Title: Thioredoxin reductase 2, mitochondrial (TXNRD2) in Bos taurus

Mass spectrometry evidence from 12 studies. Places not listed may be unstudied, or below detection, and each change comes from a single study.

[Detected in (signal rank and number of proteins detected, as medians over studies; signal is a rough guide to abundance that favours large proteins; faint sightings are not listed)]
• liver [no. 250 of 720 (1 study)]
• myoblasts [no. 760 of 4800 (1 study)]
• kidney [no. 820 of 5200 (1 study)]
• sperm [no. 660 of 1700 (3 studies, 620 to 850)]
• 8-12 cell embryo [no. 910 of 1600 (1 study)]
• testis [no. 1600 of 4400 (1 study)]
• 4-6 cell embryo [no. 1000 of 1600 (1 study)]
• arcuate nucleus [no. 2100 of 4300 (1 study)]
• granulosa cells [no. 2100 of 4100 (1 study)]

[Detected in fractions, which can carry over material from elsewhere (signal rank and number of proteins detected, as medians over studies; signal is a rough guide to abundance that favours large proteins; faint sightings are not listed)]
• heart, mitochondria [no. 330 of 3500 (1 study)]

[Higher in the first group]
• pregnancy month >7 vs month 1-2 — corpus luteum of German Fleckvieh dairy cows — 2.1× (n=8)